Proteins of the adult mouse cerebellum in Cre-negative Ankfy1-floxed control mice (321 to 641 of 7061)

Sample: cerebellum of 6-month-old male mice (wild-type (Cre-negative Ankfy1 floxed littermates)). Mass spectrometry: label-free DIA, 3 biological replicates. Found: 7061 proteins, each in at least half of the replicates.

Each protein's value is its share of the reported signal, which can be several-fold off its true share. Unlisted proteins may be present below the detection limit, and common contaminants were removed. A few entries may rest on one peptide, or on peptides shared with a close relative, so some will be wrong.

* Ap2a2 [P17427] [460 ppm]
* Rpl27a [P14115] [460 ppm]
* Cyb5b [Q9CQX2] [460 ppm]
* Arpc3 [Q9JM76] [460 ppm]
* Fabp3 [P11404] [450 ppm]
* Vamp2 [P63044] [450 ppm]
* Tkt [P40142] [450 ppm]
* Lin7a [Q8JZS0] [450 ppm]
* Nadk2 [Q8C5H8] [450 ppm]
* St13 [Q99L47] [450 ppm]
* Acat1 [Q8QZT1] [450 ppm]
* Pdxp [P60487] [440 ppm]
* Rab6a [P35279] [440 ppm]
* Otub1 [Q7TQI3] [440 ppm]
* Pea15 [Q62048] [440 ppm]
* Arl8a [Q8VEH3] [440 ppm]
* Hbb-b1 [P02088] [440 ppm]
* Ncbp1 [Q3UYV9] [430 ppm]
* Sv2a [Q9JIS5] [430 ppm]
* Hdgf [P51859] [430 ppm]
* Eef2 [P58252] [430 ppm]
* Hnrnpl [Q8R081] [430 ppm]
* Clta [O08585] [430 ppm]
* Plpp3 [Q99JY8] [430 ppm]
* Impa1 [O55023] [420 ppm]
* Hdhd2 [Q3UGR5] [420 ppm]
* Tpm3 [P21107] [420 ppm]
* Septin8 [Q8CHH9] [420 ppm]
* Sumo2 [P61957] [420 ppm]
* Gpd2 [Q64521] [420 ppm]
* Syngr3 [Q8R191] [420 ppm]
* Dlat [Q8BMF4] [420 ppm]
* Ddt [O35215] [420 ppm]
* Srsf1 [Q6PDM2] [410 ppm]
* Acsbg1 [Q99PU5] [410 ppm]
* Acadl [P51174] [410 ppm]
* Ube2n [P61089] [410 ppm]
* Cox6a1 [P43024] [410 ppm]
* Septin11 [Q8C1B7] [410 ppm]
* Hnrnpa1 [P49312] [410 ppm]
* Dld [O08749] [410 ppm]
* Prxl2a [Q9CYH2] [400 ppm]
* Myh10 [Q61879] [400 ppm]
* Park7 [Q99LX0] [400 ppm]
* Napb [P28663] [400 ppm]
* Nme2 [Q01768] [400 ppm]
* Camk2d [Q6PHZ2] [400 ppm]
* Pak1 [O88643] [400 ppm]
* Actr2 [P61161] [400 ppm]
* Cox7b [P56393] [400 ppm]
* Camk2b [P28652] [390 ppm]
* Lmnb2 [P21619] [390 ppm]
* Phb2 [O35129] [390 ppm]
* Ddx39b [Q9Z1N5] [390 ppm]
* Erh [P84089] [390 ppm]
* Atp6v1h [Q8BVE3] [390 ppm]
* Skp1 [Q9WTX5] [390 ppm]
* Aqp4 [P55088] [380 ppm]
* Vcp [Q01853] [380 ppm]
* Ncl [P09405] [380 ppm]
* Chchd3 [Q9CRB9] [380 ppm]
* Cplx2 [P84086] [380 ppm]
* Rpl6 [P47911] [380 ppm]
* Snrpe [P62305] [380 ppm]
* Aldh5a1 [Q8BWF0] [380 ppm]
* Ndufv1 [Q91YT0] [380 ppm]
* Ca4 [Q64444] [380 ppm]
* Phb1 [P67778] [370 ppm]
* Gng2 [P63213] [370 ppm]
* Stip1 [Q60864] [370 ppm]
* Kctd12 [Q6WVG3] [370 ppm]
* Rpl18 [P35980] [370 ppm]
* Slc6a6 [O35316] [370 ppm]
* Hadhb [Q99JY0] [370 ppm]
* Dlg2 [Q91XM9] [370 ppm]
* Hspa4l [P48722] [370 ppm]
* Stmn1 [P54227] [370 ppm]
* Rab7a [P51150] [370 ppm]
* Srsf7 [Q8BL97] [360 ppm]
* Myl6 [Q60605] [360 ppm]
* Lgi1 [Q9JIA1] [360 ppm]
* Pgp [Q8CHP8] [360 ppm]
* Cct4 [P80315] [360 ppm]
* Gdi2 [Q61598] [360 ppm]
* Immt [Q8CAQ8] [360 ppm]
* Nedd8 [P29595] [360 ppm]
* Mtch2 [Q791V5] [360 ppm]
* Psip1 [Q99JF8] [350 ppm]
* Actr3 [Q99JY9] [350 ppm]
* Sri [Q6P069] [350 ppm]
* Myo5a [Q99104] [350 ppm]
* Cd47 [Q61735] [350 ppm]
* Add1 [Q9QYC0] [350 ppm]
* Ube2l3 [P68037] [350 ppm]
* Bcas1 [Q80YN3] [350 ppm]
* Scamp5 [Q9JKD3] [350 ppm]
* Ndufb5 [Q9CQH3] [340 ppm]
* Myl9 [Q9CQ19] [340 ppm]
* Hspa5 [P20029] [340 ppm]
* Dpp6 [Q9Z218] [340 ppm]
* Nudt3 [Q9JI46] [340 ppm]
* Npepps [Q11011] [340 ppm]
* Nfasc [Q810U3] [340 ppm]
* Cotl1 [Q9CQI6] [340 ppm]
* Hras [Q61411] [340 ppm]
* Ctsd [P18242] [330 ppm]
* Lmnb1 [P14733] [330 ppm]
* Matr3 [Q8K310] [330 ppm]
* Bsg [P18572] [330 ppm]
* Pcbp1 [P60335] [330 ppm]
* Samm50 [Q8BGH2] [330 ppm]
* Rps8 [P62242] [330 ppm]
* Eef1g [Q9D8N0] [320 ppm]
* Eif4a2 [P10630] [320 ppm]
* C1qbp [O35658] [320 ppm]
* Pcbp2 [Q61990] [320 ppm]
* Hnrnpa0 [Q9CX86] [320 ppm]
* Gstm5 [P48774] [320 ppm]
* Capza2 [P47754] [320 ppm]
* Phgdh [Q61753] [320 ppm]
* Tnr [Q8BYI9] [320 ppm]
* Bdh1 [Q80XN0] [320 ppm]
* Hspa12a [Q8K0U4] [320 ppm]
* Pafah1b2 [Q61206] [320 ppm]
* Rbmxl1 [Q91VM5] [310 ppm]
* Macroh2a2 [Q8CCK0] [310 ppm]
* Ak4 [Q9WUR9] [310 ppm]
* Arpc1a [Q9R0Q6] [310 ppm]
* Erp29 [P57759] [310 ppm]
* Tmpo [Q61029] [310 ppm]
* Capzb [P47757] [310 ppm]
* Cct2 [P80314] [310 ppm]
* Slc3a2 [P10852] [310 ppm]
* Arpc2 [Q9CVB6] [310 ppm]
* Tmsb10 [Q6ZWY8] [310 ppm]
* Aldh2 [P47738] [300 ppm]
* Idh2 [P54071] [300 ppm]
* Rack1 [P68040] [300 ppm]
* Ndufs4 [Q9CXZ1] [300 ppm]
* Ndrg3 [Q9QYF9] [300 ppm]
* H1-1 [P43275] [300 ppm]
* Eef1b [O70251] [300 ppm]
* Ndufb6 [Q3UIU2] [300 ppm]
* Rps15 [P62843] [300 ppm]
* Rps9 [Q6ZWN5] [300 ppm]
* Rps20 [P60867] [300 ppm]
* Rab2a [P53994] [300 ppm]
* Atp5mg [Q9CPQ8] [300 ppm]
* Pgm1 [Q9D0F9] [300 ppm]
* Echs1 [Q8BH95] [300 ppm]
* Snrpd3 [P62320] [300 ppm]
* Dync1h1 [Q9JHU4] [300 ppm]
* Elob [P62869] [300 ppm]
* Gatd3 [Q9D172] [290 ppm]
* Pgrmc1 [O55022] [290 ppm]
* Ap2a1 [P17426] [290 ppm]
* Rpl13 [P47963] [290 ppm]
* Rpl7 [P14148] [290 ppm]
* Epb41l3 [Q9WV92] [290 ppm]
* Rab3d [P35276] [290 ppm]
* Atp1b3 [P97370] [290 ppm]
* Rps14 [P62264] [290 ppm]
* Snrpg [P62309] [290 ppm]
* Canx [P35564] [290 ppm]
* Ppp1cc [P63087] [290 ppm]
* Scrn1 [Q9CZC8] [290 ppm]
* Elavl1 [P70372] [290 ppm]
* Fth1 [P09528] [290 ppm]
* Hba [P01942] [290 ppm]
* Etfa [Q99LC5] [290 ppm]
* Fus [P56959] [280 ppm]
* Cand1 [Q6ZQ38] [280 ppm]
* Rps18 [P62270] [280 ppm]
* Atp2a3 [Q64518] [280 ppm]
* Snap91 [Q61548] [280 ppm]
* Slc2a1 [P17809] [280 ppm]
* Mtatp8 [P03930] [280 ppm]
* Psma1 [Q9R1P4] [280 ppm]
* Eif5a [P63242] [280 ppm]
* Ivd [Q9JHI5] [280 ppm]
* Slc6a9 [P28571] [280 ppm]
* Rpl8 [P62918] [280 ppm]
* Syn2 [Q64332] [280 ppm]
* Mapk1 [P63085] [280 ppm]
* P4hb [P09103] [280 ppm]
* Cadps [Q80TJ1] [270 ppm]
* Atp6v1e1 [P50518] [270 ppm]
* Rps6 [P62754] [270 ppm]
* Efhd2 [Q9D8Y0] [270 ppm]
* Pafah1b1 [P63005] [270 ppm]
* Lxn [P70202] [270 ppm]
* Lasp1 [Q61792] [270 ppm]
* Ptpa [P58389] [270 ppm]
* Septin3 [Q9Z1S5] [270 ppm]
* Myl12b [Q3THE2] [270 ppm]
* Rps7 [P62082] [270 ppm]
* Akr1b1 [P45376] [270 ppm]
* Ndufa12 [Q7TMF3] [270 ppm]
* Anp32a [O35381] [270 ppm]
* Map1b [P14873] [260 ppm]
* Atp2b1 [G5E829] [260 ppm]
* Usp5 [P56399] [260 ppm]
* Maoa [Q64133] [260 ppm]
* Mecp2 [Q9Z2D6] [260 ppm]
* Atp6v1g1 [Q9CR51] [260 ppm]
* Cct3 [P80318] [260 ppm]
* Rala [P63321] [260 ppm]
* Actr1a [P61164] [260 ppm]
* Tpt1 [P63028] [260 ppm]
* Chmp4b [Q9D8B3] [260 ppm]
* Pls3 [Q99K51] [260 ppm]
* Acot13 [Q9CQR4] [260 ppm]
* Cyc1 [Q9D0M3] [260 ppm]
* Rpl22 [P67984] [260 ppm]
* Tom1l2 [Q5SRX1] [260 ppm]
* Rab5c [P35278] [260 ppm]
* Add3 [Q9QYB5] [260 ppm]
* Slc32a1 [O35633] [260 ppm]
* Alb [P07724] [250 ppm]
* Aldh6a1 [Q9EQ20] [250 ppm]
* Tuba8 [Q9JJZ2] [250 ppm]
* Slc1a3 [P56564] [250 ppm]
* Lgalsl [Q8VED9] [250 ppm]
* Ndufa6 [Q9CQZ5] [250 ppm]
* Ppp1r7 [Q3UM45] [250 ppm]
* Ndufs6 [P52503] [250 ppm]
* Tceal5 [Q8CCT4] [250 ppm]
* Rpl7a [P12970] [250 ppm]
* Tardbp [Q921F2] [250 ppm]
* Pitpna [P53810] [250 ppm]
* Hapln2 [Q9ESM3] [250 ppm]
* Hadha [Q8BMS1] [240 ppm]
* Rtn4 [Q99P72] [240 ppm]
* Grid2 [Q61625] [240 ppm]
* Esd [Q9R0P3] [240 ppm]
* Ndufb4 [Q9CQC7] [240 ppm]
* Rps3 [P62908] [240 ppm]
* Acsl6 [Q91WC3] [240 ppm]
* Gnas [P63094] [240 ppm]
* Gls [D3Z7P3] [240 ppm]
* Fkbp2 [P45878] [240 ppm]
* Rps27 [Q6ZWU9] [240 ppm]
* Ndufs5 [Q99LY9] [240 ppm]
* Dlg1 [Q811D0] [240 ppm]
* Hadh [Q61425] [240 ppm]
* Ndufab1 [Q9CR21] [240 ppm]
* Cldn11 [Q60771] [240 ppm]
* Hnrnpm [Q9D0E1] [240 ppm]
* Sfpq [Q8VIJ6] [240 ppm]
* Atp6v1c1 [Q9Z1G3] [240 ppm]
* S100a13 [P97352] [240 ppm]
* Ndufb9 [Q9CQJ8] [240 ppm]
* Gdap1 [O88741] [230 ppm]
* Lin7c [O88952] [230 ppm]
* Cdipt [Q8VDP6] [230 ppm]
* Rac1 [P63001] [230 ppm]
* Slc7a5 [Q9Z127] [230 ppm]
* Timm10 [P62073] [230 ppm]
* Kcnc3 [Q63959] [230 ppm]
* Eci1 [P42125] [230 ppm]
* Pc [Q05920] [230 ppm]
* Msn [P26041] [230 ppm]
* Rps13 [P62301] [230 ppm]
* Dctn2 [Q99KJ8] [230 ppm]
* Anxa6 [P14824] [230 ppm]
* Slc12a2 [P55012] [230 ppm]
* Hnrnpd [Q60668] [230 ppm]
* Dpysl4 [O35098] [230 ppm]
* Fscn1 [Q61553] [230 ppm]
* Rab35 [Q6PHN9] [230 ppm]
* Khsrp [Q3U0V1] [230 ppm]
* Dynlrb1 [P62627] [220 ppm]
* Gstp1 [P19157] [220 ppm]
* Cbln1 [Q9R171] [220 ppm]
* Dnm1l [Q8K1M6] [220 ppm]
* Gsr [P47791] [220 ppm]
* Gpd1l [Q3ULJ0] [220 ppm]
* Hp1bp3 [Q3TEA8] [220 ppm]
* Cndp2 [Q9D1A2] [220 ppm]
* Ndufa1 [O35683] [220 ppm]
* Ncald [Q91X97] [220 ppm]
* Nono [Q99K48] [220 ppm]
* Sdhd [Q9CXV1] [220 ppm]
* Rpl17 [Q9CPR4] [220 ppm]
* Psmb6 [Q60692] [220 ppm]
* Actn4 [P57780] [220 ppm]
* Ank1 [Q02357] [220 ppm]
* Rps11 [P62281] [220 ppm]
* Cct7 [P80313] [220 ppm]
* Nherf1 [P70441] [210 ppm]
* Apoe [P08226] [210 ppm]
* Pdcd6ip [Q9WU78] [210 ppm]
* Ranbp2 [Q9ERU9] [210 ppm]
* Map2 [P20357] [210 ppm]
* Snrpd2 [P62317] [210 ppm]
* Gabarapl2 [P60521] [210 ppm]
* Rplp2 [P99027] [210 ppm]
* Cntnap1 [O54991] [210 ppm]
* Eif4b [Q8BGD9] [210 ppm]
* Ube2d3 [P61079] [210 ppm]
* Cadm2 [Q8BLQ9] [210 ppm]
* Timm13 [P62075] [210 ppm]
* Rbbp5 [Q8BX09] [210 ppm]
* Kras [P32883] [210 ppm]
* Camk2a [P11798] [210 ppm]
* Rpl24 [Q8BP67] [210 ppm]
* Tmed10 [Q9D1D4] [210 ppm]
* Set [Q9EQU5] [210 ppm]
* Acp1 [Q9D358] [210 ppm]
* Sar1b [Q9CQC9] [210 ppm]
* Hsd17b10 [O08756] [210 ppm]
* Uba2 [Q9Z1F9] [210 ppm]
* Hapln1 [Q9QUP5] [210 ppm]
* Sh3bgrl3 [Q91VW3] [210 ppm]
* Rpl12 [P35979] [200 ppm]
* Map4 [P27546] [200 ppm]
* Acyp1 [P56376] [200 ppm]
* Syncrip [Q7TMK9] [200 ppm]
* Rpl13a [P19253] [200 ppm]
* Atp6v1f [Q9D1K2] [200 ppm]
* Akr1a1 [Q9JII6] [200 ppm]